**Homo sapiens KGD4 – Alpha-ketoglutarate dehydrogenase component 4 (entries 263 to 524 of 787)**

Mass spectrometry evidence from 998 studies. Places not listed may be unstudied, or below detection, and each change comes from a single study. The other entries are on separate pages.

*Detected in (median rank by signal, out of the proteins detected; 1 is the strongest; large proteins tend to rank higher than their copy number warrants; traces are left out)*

• PC-3 cells; #2400 of 6900 (7 studies, 1500 to 4300)
• bone marrow plasma cells; #2100 of 4900 (2 studies, 540 to 3600)
• exocrine pancreas; #2200 of 5800 (2 studies, 2100 to 2400)
• monocyte-derived mature dendritic cells (Homo sapiens with Human alphaherpesvirus 2); #1800 of 3900 (1 study)
• Hs 578T cells; #2200 of 5600 (2 studies, 2100 to 2300)
• Caco-2 cells (Homo sapiens with Severe acute respiratory syndrome coronavirus 2); #2100 of 5100 (4 studies, 1400 to 3400)
• pancreas; #2000 of 4400 (4 studies, 1100 to 2400)
• T cells; #1700 of 3500 (4 studies, 1500 to 1800)
• EGI-1 cells; #2300 of 5800 (1 study)
• BLM cells; #2600 of 7700 (1 study)
• LS174T cells; #2000 of 4700 (2 studies, 2000 to 2100)
• QBI-293 cells; #2500 of 7000 (1 study)
• acute myeloid leukemia cells; #2000 of 4300 (1 study)
• patient-derived glioblastoma cells; #1900 of 4100 (1 study)
• monocyte-derived mature dendritic cells; #1900 of 3900 (1 study)
• cancer-associated fibroblasts; #2400 of 6400 (1 study)
• hepatocyte spheroids; #1700 of 3200 (3 studies, 1500 to 1900)
• cholangiocytes; #2600 of 7500 (1 study)
• mitral valve; #1600 of 3000 (1 study)
• Huh7 cells (Homo sapiens with Severe acute respiratory syndrome coronavirus 2); #2300 of 5900 (2 studies, 2200 to 2400)
• SUIT-2 cells; #1500 of 2500 (1 study)
• pancreatic islets; #2200 of 5200 (2 studies, 1600 to 2800)
• SW620 cells; #2400 of 6500 (3 studies, 2000 to 3800)
• Huh7 cells; #2600 of 7300 (10 studies, middle half 1900 to 3000)
• hematopoietic stem cells; #1800 of 3500 (1 study)
• neurons; #2300 of 5800 (1 study)
• podocytes; #1600 of 2700 (2 studies, 1500 to 1700)
• lymphoma cell lines; #2900 of 9100 (1 study)
• prostate cancer cells; #2800 of 8400 (2 studies, 2700 to 2900)
• SeAx cells; #1800 of 3500 (1 study)
• SK-MEL-28 cells; #2600 of 7000 (2 studies, 1100 to 4000)
• VL-17A cells; #2400 of 6100 (1 study)
• SU-DIPGXIII cells; #1600 of 2600 (1 study)
• ascending colon; #1500 of 2300 (1 study)
• pericytes; #2500 of 6500 (1 study)
• blood outgrowth endothelial cells; #2800 of 8300 (1 study)
• THP-1 cells (Homo sapiens with Semliki Forest virus); #2200 of 4900 (1 study)
• PANC-1 and stellate cell co-culture; #1400 of 2200 (1 study)
• mature monocyte-derived dendritic cells (Homo sapiens with human herpesvirus 2); #1900 of 3800 (1 study)
• OE33 cells; #1900 of 3700 (1 study)
• prostate cancer organoids; #2600 of 7100 (1 study)
• melanoma; #2400 of 6100 (2 studies, 1500 to 3300)
• Capan-2 cells; #1500 of 2400 (1 study)
• brain microvascular endothelial cells; #2400 of 5900 (2 studies, 1900 to 2900)
• A549-ACE2 cells; #2300 of 5400 (2 studies, 1800 to 2800)
• cardiac endothelial cells; #2900 of 8400 (1 study)
• lung endothelial cells; #2900 of 8500 (1 study)
• AML blasts; #2200 of 5000 (1 study)
• K562 cells; #2500 of 6500 (16 studies, middle half 2200 to 3400)
• KYSE-270 cells; #2800 of 8300 (1 study)
• chronic lymphocytic leukemia cells; #2000 of 4000 (2 studies, 1900 to 2100)
• iPSC-derived neurons; #2600 of 6800 (6 studies, 2000 to 4100)
• stratum corneum; #1900 of 3500 (1 study)
• MV4-11 cells; #2500 of 6300 (6 studies, 1400 to 3300)
• sonicate fluid; #1600 of 2700 (1 study)
• liver sinusoidal endothelial cells; #2600 of 6800 (1 study)
• bone marrow mesenchymal progenitor cells; #1900 of 3500 (1 study)
• pluripotent stem cells; #2400 of 5600 (1 study)
• hippocampal graft (Homo sapiens with Mus musculus); #2800 of 7600 (1 study)
• cultured cancer cells; #2900 of 8300 (1 study)
• OMM2.5 cells; #1800 of 3400 (1 study)
• K029A cells; #2500 of 6300 (1 study)
• olfactory neuroepithelial cells; #1700 of 2900 (1 study)
• ABC-1 cells; #1800 of 3300 (1 study)
• HEL cells; #2400 of 5500 (1 study)
• U2OS cells; #2600 of 6600 (13 studies, middle half 2400 to 3600)
• intracellular in epithelial cells (Pseudomonas aeruginosa with Homo sapiens); #2100 of 4200 (1 study)
• RD cells; #2800 of 7700 (2 studies, 2000 to 3700)
• THP-1 cells; #2500 of 6000 (11 studies, middle half 2400 to 3100)
• THP-1 cells (Homo sapiens with Mycobacterium marinum); #1800 of 3100 (1 study)
• 293T cells; #2800 of 7600 (1 study)
• 293T cells (Homo sapiens with Severe acute respiratory syndrome coronavirus 2); #2800 of 7600 (1 study)
• LM3 cells; #2400 of 5300 (1 study)
• peripheral blood AML blasts; #2400 of 5500 (1 study)
• MDA-MB-231 cells; #2300 of 5100 (23 studies, middle half 1700 to 2800)
• A375R cells; #2500 of 5600 (1 study)
• epidermis of skin equivalent; #2000 of 3700 (1 study)
• pancreatic tumor; #2900 of 7600 (3 studies, 1700 to 4200)
• HepG2 cells; #2700 of 7000 (16 studies, middle half 2300 to 3200)
• synovial membrane; #2700 of 7000 (1 study)
• Calu-3 cells; #2800 of 7400 (2 studies, 1500 to 4200)
• neutrophils; #2000 of 3800 (2 studies, 1200 to 2800)
• luminal progenitor cells; #2500 of 5800 (1 study)
• A549 cells (Homo sapiens with Human adenovirus C serotype 5); #2500 of 5600 (1 study)
• SK-HEP-1 cells; #2000 of 3600 (1 study)
• bone marrow mesenchymal stromal cells; #2300 of 4800 (2 studies)
• mature monocyte-derived dendritic cells (Homo sapiens with human herpesvirus 1); #2000 of 3800 (1 study)
• GP2d cells; #2600 of 6200 (1 study)
• skeletal muscle myotubes; #1900 of 3400 (2 studies)
• MIA PaCa-2 cells; #2700 of 6500 (6 studies, 1200 to 4400)
• glioblastoma tumor; #1900 of 3100 (1 study)
• MAST109 cells; #3100 of 8700 (1 study)
• HFF-1 cells; #2400 of 5400 (3 studies, 1600 to 2900)
• A549-ACE2 cells (Homo sapiens with Severe acute respiratory syndrome coronavirus 2); #2500 of 5400 (2 studies, 2100 to 2800)
• HPAC cells; #2200 of 4300 (2 studies, 1400 to 2900)
• skin fibroblasts; #2200 of 4400 (7 studies, 55 to 2800)
• HL-60 cells; #2400 of 5400 (3 studies, 2400 to 3300)
• imBMEP-A cells; #2000 of 3500 (1 study)
• cerebral organoids; #2600 of 6100 (5 studies, 1800 to 3900)
• H4 neuroglioma cells; #2000 of 3500 (1 study)
• honeycomb cyst airway; #2000 of 3500 (1 study)
• SW48 cells; #1900 of 3400 (1 study)
• HPDE cells; #1700 of 2500 (1 study)
• brain endothelial cells; #3100 of 8500 (1 study)
• colon; #2200 of 4400 (5 studies, 1500 to 2600)
• anterior lens capsule; #2500 of 5500 (1 study)
• hTERT RPE-1 cells; #3000 of 7800 (2 studies, 2400 to 3600)
• Expi293F cells; #2000 of 3400 (1 study)
• MKL-1 cells (Homo sapiens with Merkel cell polyomavirus); #2100 of 3900 (1 study)
• adipose-derived stem cells; #1900 of 3100 (1 study)
• naive pluripotent stem cells; #2200 of 4300 (1 study)
• high-grade glioma; #2300 of 4600 (1 study)
• PL45 cells; #1700 of 2500 (1 study)
• colon submucosa/wall; #1900 of 3000 (1 study)
• hepatic stellate cells; #2700 of 6400 (1 study)
• iPSC-derived cardiac cells; #2800 of 6800 (1 study)
• bronchial epithelial cells; #2300 of 4600 (2 studies, 2300 to 2400)
• iPSC-derived midbrain progenitor cells; #2800 of 6700 (1 study)
• femoral artery; #2100 of 3600 (1 study)
• SK-N-SH cells (Homo sapiens with Severe acute respiratory syndrome coronavirus 2); #2300 of 4600 (1 study)
• induced pluripotent stem cells; #3000 of 7800 (13 studies, middle half 1800 to 3500)
• PSN1 cells; #3200 of 8900 (1 study)
• patient-derived tumoroids; #2800 of 6600 (1 study)
• N/TERT-1 keratinocytes; #2900 of 6900 (1 study)
• activated CD4+ T cells; #2000 of 3400 (1 study)
• WaGa cells (Homo sapiens with Merkel cell polyomavirus); #2200 of 4200 (1 study)
• cardiac fibroblasts; #2200 of 3900 (1 study)
• NB1 cells; #3200 of 8300 (2 studies)
• Calu-3 cells (Homo sapiens with Severe acute respiratory syndrome coronavirus 2); #3000 of 7400 (4 studies, 1700 to 4900)
• SKOV3-IP1 cells; #2800 of 6300 (1 study)
• RC-K8 cells; #3100 of 7800 (1 study)
• trophectoderm-like cells; #3200 of 8600 (1 study)
• valve interstitial cells; #3000 of 7600 (1 study)
• Mast97 cells; #3300 of 8700 (1 study)
• SK-MEL-2 cells; #2800 of 6600 (1 study)
• dermal lymphatic endothelial cells; #2400 of 4600 (1 study)
• double-positive cells; #2700 of 5800 (1 study)
• Huh7 cells (Homo sapiens with SARS coronavirus); #2800 of 6500 (1 study)
• ACH-3P cells; #1800 of 2600 (1 study)
• T47D cells; #2500 of 5200 (6 studies, 1200 to 3700)
• peripheral blood mononuclear cells; #2800 of 6300 (3 studies, 2200 to 4200)
• kidney organoids; #2200 of 3800 (2 studies, 2100 to 2300)
• RD cells (Homo sapiens with Enterovirus A71); #1800 of 2600 (1 study)
• colorectal tumor; #2500 of 5100 (4 studies, 1900 to 4300)
• peripheral blood leukemia cells; #2700 of 5600 (3 studies, 2500 to 2900)
• SH-SY5Y cells; #3100 of 7500 (12 studies, middle half 2800 to 3400)
• OCI-AML3 cells; #2400 of 4300 (3 studies, 1400 to 3400)
• BT-549 cells; #2700 of 5900 (4 studies, 1700 to 3900)
• OCI-AML2 cells; #2600 of 5200 (2 studies, 2000 to 3200)
• pancreatic neuroendocrine neoplasm; #3000 of 7000 (1 study)
• EA.hy926 cells; #3200 of 7900 (2 studies)
• SaOS-2 cells; #2600 of 5400 (2 studies, 1800 to 3500)
• HK-2 cells (Homo sapiens with Severe acute respiratory syndrome coronavirus 2); #2400 of 4300 (1 study)
• skin; #2200 of 3700 (1 study)
• urinary bladder; #2400 of 4600 (1 study)
• SW480 cells; #3300 of 8200 (4 studies, 2100 to 4300)
• myoblasts (Homo sapiens with Zika virus); #2100 of 3300 (1 study)
• mature monocyte-derived dendritic cells; #2200 of 3800 (1 study)
• Ramos cells; #2400 of 4500 (5 studies, 1100 to 2700)
• NLF cells; #2200 of 3600 (1 study)
• LUHMES cells; #2500 of 4700 (2 studies, 2200 to 2800)
• lung tumor; #2300 of 4100 (4 studies, 2000 to 3200)
• SNU-C5 cells (Homo sapiens with Escherichia coli); #3500 of 9100 (1 study)
• Hep3B2.1-7 cells; #3000 of 6600 (1 study)
• T2 cells; #2500 of 4700 (1 study)
• occipital cortex; #2300 of 3800 (1 study)
• HCT116 cells; #2700 of 5500 (24 studies, middle half 2400 to 3500)
• RPE1 cells; #2000 of 3000 (3 studies, 2000 to 2800)
• gingival fibroblasts (Homo sapiens with Human alphaherpesvirus 1); #2700 of 5200 (1 study)
• HUVEC; #3000 of 6500 (5 studies, 1200 to 3600)
• A549 cells (Homo sapiens with Severe acute respiratory syndrome coronavirus 2); #2500 of 4500 (3 studies, 1300 to 3200)
• mesenchymal stem cells; #2900 of 6300 (3 studies, 1800 to 3500)
• coronary artery endothelial cells; #2500 of 4800 (2 studies, 2200 to 2900)
• RKO cells; #2900 of 5900 (5 studies, 1900 to 4000)
• differentiated neurons; #2100 of 3200 (1 study)
• AGS cells; #2700 of 5300 (3 studies, 2600 to 2900)
• IMR-32 cells; #2100 of 3200 (1 study)
• A375 cells; #2900 of 6200 (9 studies, middle half 2600 to 3400)
• telencephalic organoids; #2900 of 5900 (1 study)
• cortical organoids; #2600 of 4900 (3 studies, 1600 to 2700)
• urothelial tumor cells; #2300 of 3700 (1 study)
• HBEC3-KT cells; #2500 of 4600 (1 study)
• LPS141 cells; #3000 of 6600 (1 study)
• 451Lu cells; #2400 of 4000 (1 study)
• HAP1 cells; #3200 of 7200 (8 studies, middle half 2500 to 3600)
• Caki-2 cells; #2200 of 3300 (1 study)
• N/TERT keratinocytes; #2600 of 4700 (1 study)
• ML-2 cells; #2900 of 5800 (1 study)
• SNU-C5 cells; #3400 of 8000 (1 study)
• exocrine pancreas parenchyma; #2900 of 5900 (1 study)
• CD34+ bone marrow cells; #2400 of 4100 (1 study)
• DLD-1 cells; #2600 of 4600 (5 studies, 2200 to 4300)
• internal thoracic artery endothelial cells; #2100 of 3000 (1 study)
• HT-1080 cells; #3100 of 6600 (2 studies, 1200 to 5000)
• Jurkat cells; #3100 of 6500 (9 studies, middle half 2600 to 3300)
• A549 cells; #3000 of 6300 (24 studies, middle half 1500 to 3500)
• KARPAS-45 cells; #2200 of 3400 (1 study)
• HaCaT cells; #2900 of 5800 (5 studies, 1500 to 3700)
• metastatic pancreatic ductal adenocarcinoma tumor; #3200 of 7000 (1 study)
• thoracic aorta; #3200 of 6800 (1 study)
• neuroepithelial stem cells; #2200 of 3200 (1 study)
• OVCAR-8 cells; #3000 of 6000 (1 study)
• U1 cells (Homo sapiens with Human immunodeficiency virus 1); #3100 of 6400 (1 study)
• HEK293A cells; #2600 of 4400 (1 study)
• BT-20 cells; #3000 of 6000 (2 studies, 1700 to 4400)
• NB4 cells; #2700 of 4900 (2 studies, 1900 to 3600)
• SNU-423 cells; #3200 of 6600 (1 study)
• colon organoids; #3400 of 7500 (1 study)
• ME-1 cells; #3000 of 5800 (1 study)
• HSB-2 cells; #2300 of 3300 (1 study)
• differentiated neural progenitor cells; #3000 of 5900 (1 study)
• bone marrow mesenchymal stem cells; #3300 of 7100 (1 study)
• Purkinje cells; #2300 of 3400 (1 study)
• urothelial tumoroids; #2500 of 3800 (1 study)
• RCC4 cells; #3200 of 6300 (1 study)
• MOLT-16 cells; #2300 of 3400 (1 study)
• U937 cells; #2900 of 5400 (6 studies, 500 to 3700)
• tumor pericytes; #3000 of 5600 (1 study)
• colorectal adenoma; #2900 of 5200 (2 studies)
• blood neutrophils; #2400 of 3600 (2 studies, 1900 to 2900)
• osteoblasts; #3400 of 7100 (1 study)
• CD4+ CAR-T cells; #2900 of 5100 (1 study)
• MCF7 and T47D cells; #3500 of 7400 (1 study)
• MelJuSo cells; #3300 of 6700 (1 study)
• KM12L4a cells; #3000 of 5600 (1 study)
• bladder cancer cell lines; #2800 of 4900 (1 study)
• rectal cancer; #2600 of 4000 (1 study)
• 143B cells; #2700 of 4500 (1 study)
• skin-derived mast cells; #2600 of 4100 (1 study)
• BT-474 cells; #3100 of 5800 (4 studies, 2100 to 3900)
• HT-29 cells; #3400 of 7100 (6 studies, 1400 to 4400)
• PeTa cells; #2500 of 3700 (1 study)
• stem cell-derived cerebral organoids; #3000 of 5600 (1 study)
• osteosarcoma cells; #3400 of 7100 (1 study)
• RPMI-8226 cells; #2900 of 4900 (3 studies, 760 to 2900)
• breast; #3200 of 5900 (3 studies, 1600 to 3400)
• MDA-MB-468 cells; #3400 of 6700 (3 studies, 1800 to 3800)
• organotypic epidermis; #3400 of 6700 (1 study)
• blastocyst; #3100 of 5800 (1 study)
• kidney tubular epithelial cells; #4000 of 9200 (1 study)
• Kasumi-1 cells; #3000 of 5200 (2 studies, 2800 to 3200)
• A2780 cells; #3600 of 7600 (2 studies, 2800 to 4500)
• umbilical vein endothelial cells; #3100 of 5600 (4 studies, 1900 to 3500)
• choroid plexus organoids; #3300 of 6300 (1 study)
• T-ALL cells; #3600 of 7500 (1 study)
• endothelial cells; #2700 of 4300 (1 study)
• transplanted colon organoids; #2900 of 4700 (1 study)
• GAMG cells; #3500 of 7000 (2 studies, 3300 to 3800)
• PLB-985 cells; #3200 of 5900 (1 study)
• SUM159PT cells; #3100 of 5500 (5 studies, 820 to 3900)
• U251 cells; #3100 of 5400 (3 studies, 2100 to 3300)
• macrophages; #2700 of 3900 (1 study)
• iPSC-derived retinal pigment epithelium; #3700 of 7600 (1 study)
• HFFF-TERT fibroblasts (Homo sapiens with Human betaherpesvirus 5); #3600 of 7000 (2 studies, 3400 to 3800)
• pluripotent stem cell-derived neurons; #2700 of 4100 (1 study)
• SW1463 cells; #4000 of 8600 (1 study)
• embryonic stem cells; #3600 of 7100 (6 studies, 790 to 6500)
• ChiPS4 cells; #2700 of 3900 (1 study)
• pancreatic stroma; #3200 of 5300 (1 study)
• cervical squamous cell carcinoma cells; #3500 of 6300 (1 study)
• KG-1 cells; #3400 of 6000 (1 study)
• dental pulp stem cells; #2900 of 4400 (1 study)